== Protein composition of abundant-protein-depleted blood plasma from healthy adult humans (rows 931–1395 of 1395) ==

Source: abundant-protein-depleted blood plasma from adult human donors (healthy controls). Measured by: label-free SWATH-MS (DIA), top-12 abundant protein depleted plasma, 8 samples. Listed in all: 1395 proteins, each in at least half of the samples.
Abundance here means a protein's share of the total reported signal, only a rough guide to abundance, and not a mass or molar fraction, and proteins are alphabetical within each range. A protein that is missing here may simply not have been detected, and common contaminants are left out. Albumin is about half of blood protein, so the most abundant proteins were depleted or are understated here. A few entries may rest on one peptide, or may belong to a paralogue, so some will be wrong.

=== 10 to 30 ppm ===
- A6NL28
- ABCF1, ATP-binding cassette sub-family F member 1
- ABI3BP, Target of Nesh-SH3
- ACE, Angiotensin-converting enzyme
- ADA, Adenosine deaminase
- ADA2, Adenosine deaminase 2
- ADAM10, Disintegrin and metalloproteinase domain-containing protein 10
- ADAMDEC1, ADAM DEC1
- ADAMTS13, A disintegrin and metalloproteinase with thrombospondin motifs 13
- AK1, Adenylate kinase isoenzyme 1
- ALDH2, Aldehyde dehydrogenase, mitochondrial
- ALDH9A1, 4-trimethylaminobutyraldehyde dehydrogenase
- ARHGAP45, Rho GTPase-activating protein 45
- ASPN, Asporin
- B2M, Beta-2-microglobulin
- BANF1, Barrier-to-autointegration factor
- BST1, ADP-ribosyl cyclase/cyclic ADP-ribose hydrolase 2
- BTF3, Transcription factor BTF3
- CACNA2D1, Voltage-dependent calcium channel subunit alpha-2/delta-1
- CAPG, Macrophage-capping protein
- CAST, Calpastatin
- CAVIN1, Caveolae-associated protein 1
- CBX3, Chromobox protein homolog 3
- CCN2, CCN family member 2
- CCS, Copper chaperone for superoxide dismutase
- CD109, CD109 antigen
- CD36, Platelet glycoprotein 4
- CD9, CD9 antigen
- CDH13, Cadherin-13
- CDH2, Cadherin-2
- CDHR5, Cadherin-related family member 5
- CEACAM8, Cell adhesion molecule CEACAM8
- CFHR5, Complement factor H-related protein 5
- CHCHD3, MICOS complex subunit MIC19
- CHIT1, Chitotriosidase-1
- CHL1, Neural cell adhesion molecule L1-like protein
- CKM, Creatine kinase M-type
- CLIP2, CAP-Gly domain-containing linker protein 2
- CLSTN1, Calsyntenin-1
- CNBP, CCHC-type zinc finger nucleic acid binding protein
- CNDP2, Cytosolic non-specific dipeptidase
- COLEC12, Collectin-12
- COMP, Cartilage oligomeric matrix protein
- CPPED1, Serine/threonine-protein phosphatase CPPED1
- CR1, Complement receptor type 1
- CRLF3, Cytokine receptor-like factor 3
- CTSA, Lysosomal protective protein
- CTSL, Procathepsin L
- CTTNBP2, Cortactin-binding protein 2
- CUTA, Protein CutA
- CWC27, Spliceosome-associated protein CWC27 homolog
- DBI, Acyl-CoA-binding protein
- DENR, Density-regulated protein
- DMBT1, Scavenger receptor cysteine-rich domain-containing protein DMBT1
- DNPH1, 5-hydroxymethyl-dUMP N-hydrolase
- DNTTIP2, Deoxynucleotidyltransferase terminal-interacting protein 2
- DSC2, Desmocollin-2
- EIF3J, Eukaryotic translation initiation factor 3 subunit J
- EIF4A2, Eukaryotic initiation factor 4A-II
- ELAVL1, ELAV-like protein 1
- EPB41, Protein 4.1
- EPHB4, Ephrin type-B receptor 4
- EPN1, Epsin-1
- EXOSC1, Exosome complex component CSL4
- EXT2, Exostosin-2
- FAH, Fumarylacetoacetase
- FBLN2, Fibulin-2
- FBLN5, Fibulin-5
- FCGR3A, Low affinity immunoglobulin gamma Fc region receptor III-A
- FIS1, Mitochondrial fission 1 protein
- FOLR3, Folate receptor gamma
- FUCA2, Plasma alpha-L-fucosidase
- GLUL, Glutamine synthetase
- GM2A, Ganglioside GM2 activator
- GMFB, Glia maturation factor beta
- GMPR2, GMP reductase 2
- GNA15, Guanine nucleotide-binding protein subunit alpha-15
- GPC1, Glypican-1
- GPX1, Glutathione peroxidase 1
- GTF2F1, General transcription factor IIF subunit 1
- HAGH, Hydroxyacylglutathione hydrolase, mitochondrial
- HLA-DRA, HLA class II histocompatibility antigen, DR alpha chain
- HMBS, Porphobilinogen deaminase
- HMGB2, High mobility group protein B2
- HNRNPA3, Heterogeneous nuclear ribonucleoprotein A3
- HPCAL1, Hippocalcin-like protein 1
- HSPE1, 10 kDa heat shock protein, mitochondrial
- ICAM2, Intercellular adhesion molecule 2
- IDH3A, Isocitrate dehydrogenase [NAD] subunit alpha, mitochondrial
- IGFBP2, Insulin-like growth factor-binding protein 2
- IGHV3-33, Immunoglobulin heavy variable 3-33
- IGLV3-19, Immunoglobulin lambda variable 3-19
- IGSF8, Immunoglobulin superfamily member 8
- ITGA5, Integrin alpha-5
- JPT2, Jupiter microtubule associated homolog 2
- LAMP1, Lysosome-associated membrane glycoprotein 1
- LAMP2, Lysosome-associated membrane glycoprotein 2
- LASP1, LIM and SH3 domain protein 1
- LCMT2, tRNA wybutosine-synthesizing protein 4
- LSM5, U6 snRNA-associated Sm-like protein LSm5
- MAP3K20, Mitogen-activated protein kinase kinase kinase 20
- MAPK1, Mitogen-activated protein kinase 1
- MAPK12, Mitogen-activated protein kinase 12
- MBP, Myelin basic protein
- ME1, NADP-dependent malic enzyme
- MEGF8, Multiple epidermal growth factor-like domains protein 8
- MELTF, Melanotransferrin
- MEP1A, Meprin A subunit alpha
- METTL1, tRNA (guanine-N(7)-)-methyltransferase
- MGAT1, Alpha-1,3-mannosyl-glycoprotein 2-beta-N-acetylglucosaminyltransferase
- MINPP1, Multiple inositol polyphosphate phosphatase 1
- MIX23, Protein MIX23
- MRC1, Macrophage mannose receptor 1
- MTPN, Myotrophin
- MVD, Diphosphomevalonate decarboxylase
- NCOR1, Nuclear receptor corepressor 1
- NDUFS6, NADH dehydrogenase [ubiquinone] iron-sulfur protein 6, mitochondrial
- NECTIN1, Nectin-1
- NIT2, Omega-amidase NIT2
- NRP2, Neuropilin-2
- NT5C3A, Cytosolic 5'-nucleotidase 3A
- NUP50, Nuclear pore complex protein Nup50
- OLFM1, Noelin
- P62158
- PABPC1, Polyadenylate-binding protein 1
- PARVB, Beta-parvin
- PCOLCE, Procollagen C-endopeptidase enhancer 1
- PDIA6, Protein disulfide-isomerase A6
- PDLIM3, PDZ and LIM domain protein 3
- PEA15, Astrocytic phosphoprotein PEA-15
- PEBP1, Phosphatidylethanolamine-binding protein 1
- PFDN4, Prefoldin subunit 4
- PFDN6, Prefoldin subunit 6
- PFKFB4, 6-phosphofructo-2-kinase/fructose-2,6-bisphosphatase 4
- PIPOX, Peroxisomal sarcosine oxidase
- PLAA, Phospholipase A-2-activating protein
- PLD4, 5'-3' exonuclease PLD4
- PPCS, Phosphopantothenate--cysteine ligase
- PPIA, Peptidyl-prolyl cis-trans isomerase A
- PPP1R14B, Protein phosphatase 1 regulatory subunit 14B
- PRCP, Lysosomal Pro-X carboxypeptidase
- PSMA1, Proteasome subunit alpha type-1
- PTGDS, Prostaglandin-H2 D-isomerase
- PYM1, Partner of Y14 and mago
- QPRT, Nicotinate-nucleotide pyrophosphorylase [carboxylating]
- RAB14, Ras-related protein Rab-14
- RAB1A, Ras-related protein Rab-1A
- RANGAP1, Ran GTPase-activating protein 1
- RARRES2, Retinoic acid receptor responder protein 2
- RBM14, RNA-binding protein 14
- RDX, Radixin
- RNASE2, Non-secretory ribonuclease
- RPL14, Large ribosomal subunit protein eL14
- RPL19, Large ribosomal subunit protein eL19
- RPL24, Large ribosomal subunit protein eL24
- RPL31, Large ribosomal subunit protein eL31
- RPL7A, Large ribosomal subunit protein eL8
- RPLP0, Large ribosomal subunit protein uL10
- RPS11, Small ribosomal subunit protein uS17
- RPS13, Small ribosomal subunit protein uS15
- RPS15A, Small ribosomal subunit protein uS8
- RPS2, Small ribosomal subunit protein uS5
- RPS21, Small ribosomal subunit protein eS21
- RPS24, Small ribosomal subunit protein eS24
- RTN4, Reticulon-4
- S100A11, Protein S100-A11
- S100A14, Protein S100-A14
- SCG2, Secretogranin-2
- SDF4, 45 kDa calcium-binding protein
- SDHB, Succinate dehydrogenase [ubiquinone] iron-sulfur subunit, mitochondrial
- SERPINE1, Plasminogen activator inhibitor 1
- SH3BGRL2, SH3 domain-binding glutamic acid-rich-like protein 2
- SMPD4, Sphingomyelin phosphodiesterase 4
- SNRPD1, Small nuclear ribonucleoprotein Sm D1
- SORL1, Sortilin-related receptor
- SRSF2, Serine/arginine-rich splicing factor 2
- STK10, Serine/threonine-protein kinase 10
- STX7, Syntaxin-7
- TARDBP, TAR DNA-binding protein 43
- TGFB1, Transforming growth factor beta-1 proprotein
- TMEM223, Transmembrane protein 223
- TMSB4X, Thymosin beta-4
- TP53I3, Quinone oxidoreductase PIG3
- TRIM25, E3 ubiquitin/ISG15 ligase TRIM25
- TSR2, Pre-rRNA-processing protein TSR2 homolog
- TUBB3, Tubulin beta-3 chain
- UBE2L3, Ubiquitin-conjugating enzyme E2 L3
- UMOD, Uromodulin
- UNC13D, Protein unc-13 homolog D
- YWHAB, 14-3-3 protein beta/alpha
- ZC3H18, Zinc finger CCCH domain-containing protein 18
- ZC3H8, Zinc finger CCCH domain-containing protein 8
- ZYX, Zyxin

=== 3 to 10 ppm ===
- ABAT, 4-aminobutyrate aminotransferase, mitochondrial
- ACAT2, Acetyl-CoA acetyltransferase, cytosolic
- ADAM9, Disintegrin and metalloproteinase domain-containing protein 9
- ADGRG6, Adhesion G-protein coupled receptor G6
- AEBP1, Adipocyte enhancer-binding protein 1
- AKR1C3, Aldo-keto reductase family 1 member C3
- ALYREF, THO complex subunit 4
- ANG, Angiogenin
- ANGPTL3, Angiopoietin-related protein 3
- ANTXR1, Anthrax toxin receptor 1
- APP, Amyloid-beta precursor protein
- ARFGEF3, Brefeldin A-inhibited guanine nucleotide-exchange protein 3
- AUH, Methylglutaconyl-CoA hydratase, mitochondrial
- B4GALT1, Beta-1,4-galactosyltransferase 1
- BCL2L13, Bcl-2-like protein 13
- BID, BH3-interacting domain death agonist
- BSG, Basigin
- BST2, Bone marrow stromal antigen 2
- C11orf54, Ester hydrolase C11orf54
- CA3, Carbonic anhydrase 3
- CAMK2B, Calcium/calmodulin-dependent protein kinase type II subunit beta
- CAPZA1, F-actin-capping protein subunit alpha-1
- CAPZB, F-actin-capping protein subunit beta
- CCDC25, Coiled-coil domain-containing protein 25
- CCL15, C-C motif chemokine 15
- CD276, CD276 antigen
- CDH6, Cadherin-6
- CDHR2, Cadherin-related family member 2
- CEACAM1, Cell adhesion molecule CEACAM1
- CFHR4, Complement factor H-related protein 4
- CHI3L1, Chitinase-3-like protein 1
- CNTN1, Contactin-1
- COL3A1, Collagen alpha-1(III) chain
- COL4A2, Collagen alpha-2(IV) chain
- COLEC11, Collectin-11
- CPE, Carboxypeptidase E
- CPM, Carboxypeptidase M
- CST6, Cystatin-M
- CTBS, Di-N-acetylchitobiase
- CYB5B, Cytochrome b5 type B
- CZIB, CXXC motif containing zinc binding protein
- DDAH1, N(G),N(G)-dimethylarginine dimethylaminohydrolase 1
- DDX3Y, ATP-dependent RNA helicase DDX3Y
- DPEP2, Dipeptidase 2
- DPY19L1, Protein C-mannosyl-transferase DPY19L1
- DUSP3, Dual specificity protein phosphatase 3
- DYNLRB1, Dynein light chain roadblock-type 1
- EIF1, Eukaryotic translation initiation factor 1
- EIF5A, Eukaryotic translation initiation factor 5A-1
- ELOB, Elongin-B
- ELP6, Elongator complex protein 6
- ENG, Endoglin
- ENPEP, Glutamyl aminopeptidase
- EPHA7, Ephrin type-A receptor 7
- ERAP2, Endoplasmic reticulum aminopeptidase 2
- ERGIC2, Endoplasmic reticulum-Golgi intermediate compartment protein 2
- EXOSC4, Exosome complex component RRP41
- F11R, Junctional adhesion molecule A
- F7, Coagulation factor VII
- FAM76B, Protein FAM76B
- FGL2, Fibroleukin
- FN3K, Fructosamine-3-kinase
- FOLR1, Folate receptor alpha
- FSTL1, Follistatin-related protein 1
- FSTL3, Follistatin-related protein 3
- GABARAPL2, Gamma-aminobutyric acid receptor-associated protein-like 2
- GAMT, Guanidinoacetate N-methyltransferase
- GFUS, GDP-L-fucose synthase
- GINS3, DNA replication complex GINS protein PSF3
- GMPR, GMP reductase 1
- GNA13, Guanine nucleotide-binding protein subunit alpha-13
- GNPTG, N-acetylglucosamine-1-phosphotransferase subunit gamma
- GOLIM4, Golgi integral membrane protein 4
- GPNMB, Transmembrane glycoprotein NMB
- GPT, Alanine aminotransferase 1
- GRN, Progranulin
- GTF3C5, General transcription factor 3C polypeptide 5
- H1-2, Histone H1.2
- H1-4, Histone H1.4
- HINT1, Adenosine 5'-monophosphoramidase HINT1
- HLA-B, HLA class I histocompatibility antigen, B alpha chain
- HMGN2, Non-histone chromosomal protein HMG-17
- HPRT1, Hypoxanthine-guanine phosphoribosyltransferase
- HSPB1, Heat shock protein beta-1
- ICAM3, Intercellular adhesion molecule 3
- ICOSLG, ICOS ligand
- IGHD, Immunoglobulin heavy constant delta
- IGHV1-2, Immunoglobulin heavy variable 1-2
- IGHV3-48, Immunoglobulin heavy variable 3-48
- IGHV3-53, Immunoglobulin heavy variable 3-53
- IGHV3-7, Immunoglobulin heavy variable 3-7
- IGHV4-34, Immunoglobulin heavy variable 4-34
- IGKV1-16, Immunoglobulin kappa variable 1-16
- IGKV1-5, Immunoglobulin kappa variable 1-5
- IGKV1D-12, Immunoglobulin kappa variable 1D-12
- IGKV2-30, Immunoglobulin kappa variable 2-30
- IGKV2D-28, Immunoglobulin kappa variable 2D-28
- IGLV7-43, Immunoglobulin lambda variable 7-43
- IL1RN, Interleukin-1 receptor antagonist protein
- ISOC2, Isochorismatase domain-containing protein 2
- JPT1, Jupiter microtubule associated homolog 1
- KIAA0319L, Dyslexia-associated protein KIAA0319-like protein
- LAMTOR3, Ragulator complex protein LAMTOR3
- LDLR, Low-density lipoprotein receptor
- LILRB2, Leukocyte immunoglobulin-like receptor subfamily B member 2
- LIMK1, LIM domain kinase 1
- LIMS1, LIM and senescent cell antigen-like-containing domain protein 1
- LMAN2, Vesicular integral-membrane protein VIP36
- LTBP4, Latent-transforming growth factor beta-binding protein 4
- LYPLA1, Acyl-protein thioesterase 1
- MAN2A2, Alpha-mannosidase 2x
- MANBA, Beta-mannosidase
- MAPK10, Mitogen-activated protein kinase 10
- MAPK14, Mitogen-activated protein kinase 14
- MAPRE2, Microtubule-associated protein RP/EB family member 2
- MARCKS, Myristoylated alanine-rich C-kinase substrate
- MBL2, Mannose-binding protein C
- MCL1, Induced myeloid leukemia cell differentiation protein Mcl-1
- MED13L, Mediator of RNA polymerase II transcription subunit 13-like
- MGP, Matrix Gla protein
- MON2, Protein MON2 homolog
- MPDZ, Multiple PDZ domain protein
- MUC5B, Mucin-5B
- NAGA, Alpha-N-acetylgalactosaminidase
- NCCRP1, F-box only protein 50
- NCK2, Cytoplasmic protein NCK2
- NEO1, Neogenin
- NHERF1, Na(+)/H(+) exchange regulatory cofactor NHE-RF1
- NRGN, Neurogranin
- NT5DC1, 5'-nucleotidase domain-containing protein 1
- OAF, Out at first protein homolog
- OGN, Mimecan
- P04434
- P0CG05, lambda-2 chain C regions
- PAFAH1B3, Platelet-activating factor acetylhydrolase IB subunit alpha1
- PCBP1, Poly(rC)-binding protein 1
- PCSK9, Proprotein convertase subtilisin/kexin type 9
- PDGFRB, Platelet-derived growth factor receptor beta
- PGLS, 6-phosphogluconolactonase
- PI3, Elafin
- PIK3C2B, Phosphatidylinositol 4-phosphate 3-kinase C2 domain-containing subunit beta
- PLA2G1B, Phospholipase A2
- PLEKHA6, Pleckstrin homology domain-containing family A member 6
- PLXDC2, Plexin domain-containing protein 2
- PODXL, Podocalyxin
- POTEF, POTE ankyrin domain family member F
- POTEJ, POTE ankyrin domain family member J
- POTEKP, Putative beta-actin-like protein 3
- PRG2, Bone marrow proteoglycan
- PRNP, Major prion protein
- PSIP1, PC4 and SFRS1-interacting protein
- PSMA2, Proteasome subunit alpha type-2
- PSMB7, Proteasome subunit beta type-7
- PSMD9, 26S proteasome non-ATPase regulatory subunit 9
- PTCD3, Small ribosomal subunit protein mS39
- RAMAC, RNA guanine-N7 methyltransferase activating subunit
- RAP1B, Ras-related protein Rap-1b
- RASGRP2, RAS guanyl-releasing protein 2
- RBM3, RNA-binding protein 3
- RBP1, Retinol-binding protein 1
- RELCH, RAB11-binding protein RELCH
- RNASET2, Ribonuclease T2
- RPL13, Large ribosomal subunit protein eL13
- RPL17, Large ribosomal subunit protein uL22
- RPLP2, Large ribosomal subunit protein P2
- RPS10, Small ribosomal subunit protein eS10
- RPS18, Small ribosomal subunit protein uS13
- RPS25, Small ribosomal subunit protein eS25
- S100A1, Protein S100-A1
- S100A12, Protein S100-A12
- S100A4, Protein S100-A4
- SAA2, Serum amyloid A-2 protein
- SCRN2, Secernin-2
- SDC1, Syndecan-1
- SELP, P-selectin
- SERPINB5, Serpin B5
- SF3A2, Splicing factor 3A subunit 2
- SLC30A5, Proton-coupled zinc antiporter SLC30A5
- SLPI, Antileukoproteinase
- SMR3B, Submaxillary gland androgen-regulated protein 3B
- SOD1, Superoxide dismutase [Cu-Zn]
- SPATS2L, SPATS2-like protein
- TCN1, Transcobalamin-1
- TEC, Tyrosine-protein kinase Tec
- TFF3, Trefoil factor 3
- THBS2, Thrombospondin-2
- TIMM13, Mitochondrial import inner membrane translocase subunit Tim13
- TIMP1, Metalloproteinase inhibitor 1
- TPD52L2, Tumor protein D54
- TPRKB, EKC/KEOPS complex subunit TPRKB
- TXNRD2, Thioredoxin reductase 2, mitochondrial
- UBE2V2, Ubiquitin-conjugating enzyme E2 variant 2
- UCHL5, Ubiquitin carboxyl-terminal hydrolase isozyme L5
- UQCRH, Cytochrome b-c1 complex subunit 6, mitochondrial
- UROD, Uroporphyrinogen decarboxylase
- VCAN, Versican core protein
- YBX1, Y-box-binding protein 1

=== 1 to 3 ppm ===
- AGA, N(4)-(beta-N-acetylglucosaminyl)-L-asparaginase
- AHSP, Alpha-hemoglobin-stabilizing protein
- AMY2A, Pancreatic alpha-amylase
- ANP32B, Acidic leucine-rich nuclear phosphoprotein 32 family member B
- ATP11B, Phospholipid-transporting ATPase IF
- ATP6AP1, V-type proton ATPase subunit S1
- BASP1, Brain acid soluble protein 1
- BLMH, Bleomycin hydrolase
- CACNB4, Voltage-dependent L-type calcium channel subunit beta-4
- CD48, CD48 antigen
- CLPS, Colipase
- CRIP1, Cysteine-rich protein 1
- CRKL, Crk-like protein
- CTSF, Cathepsin F
- EIF4E, Eukaryotic translation initiation factor 4E
- FAP, Prolyl endopeptidase FAP
- FKBP1A, Peptidyl-prolyl cis-trans isomerase FKBP1A
- GALK1, Galactokinase
- GDA, Guanine deaminase
- GLRX, Glutaredoxin-1
- GP2, Pancreatic secretory granule membrane major glycoprotein GP2
- IGFBP6, Insulin-like growth factor-binding protein 6
- IGHV1-46, Immunoglobulin heavy variable 1-46
- IGLV3-21, Immunoglobulin lambda variable 3-21
- KRR1, KRR1 small subunit processome component homolog
- MED30, Mediator of RNA polymerase II transcription subunit 30
- METTL18, Histidine protein methyltransferase 1 homolog
- MT2A, Metallothionein-2
- NME2, Nucleoside diphosphate kinase B
- PGLYRP1, Peptidoglycan recognition protein 1
- POMP, Proteasome maturation protein
- PRTN3, Myeloblastin
- PTMA, Prothymosin alpha
- S100P, Protein S100-P
- SEPTIN6, Septin-6
- SLC38A10, Solute carrier family 38 member 10
- SNTB1, Beta-1-syntrophin
- SPARCL1, SPARC-like protein 1
- TIMP2, Metalloproteinase inhibitor 2
- TMOD3, Tropomodulin-3
- TPP1, Tripeptidyl-peptidase 1
- VDAC1, Non-selective voltage-gated ion channel VDAC1
- VGF, Neurosecretory protein VGF
- VNN1, Pantetheinase
- ZG16B, Pancreatic adenocarcinoma up-regulated factor

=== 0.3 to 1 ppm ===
- ABRACL, Costars family protein ABRACL
- ACOT2, Acyl-coenzyme A thioesterase 2, mitochondrial
- ADH1B, All-trans-retinol dehydrogenase [NAD(+)] ADH1B
- AOX1, Aldehyde oxidase
- B4GAT1, Beta-1,4-glucuronyltransferase 1
- BAZ2B, Bromodomain adjacent to zinc finger domain protein 2B
- C9orf40, Uncharacterized protein C9orf40
- CGREF1, Cell growth regulator with EF hand domain protein 1
- DDX11L8, Putative ATP-dependent DNA helicase DDX11-like protein 8
- FTH1, Ferritin heavy chain
- GGT1, Glutathione hydrolase 1 proenzyme
- HYI, Putative hydroxypyruvate isomerase
- LHPP, Phospholysine phosphohistidine inorganic pyrophosphate phosphatase
- LTBP2, Latent-transforming growth factor beta-binding protein 2
- MYDGF, Myeloid-derived growth factor
- NAV2, Neuron navigator 2
- PCBD1, Pterin-4-alpha-carbinolamine dehydratase
- PCSK1N, ProSAAS
- PPP1CC, Serine/threonine-protein phosphatase PP1-gamma catalytic subunit
- RHOC, Rho-related GTP-binding protein RhoC
- STMN1, Stathmin
- TMSB10, Thymosin beta-10

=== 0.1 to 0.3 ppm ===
- ADH1C, Alcohol dehydrogenase 1C
- CSRP1, Cysteine and glycine-rich protein 1
- H3-3A, Histone H3.3
- PIP4K2A, Phosphatidylinositol 5-phosphate 4-kinase type-2 alpha
- RNASE4, Ribonuclease 4
- RPS5, Small ribosomal subunit protein uS7
- TAX1BP3, Tax1-binding protein 3

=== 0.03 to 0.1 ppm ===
- CD177, CD177 antigen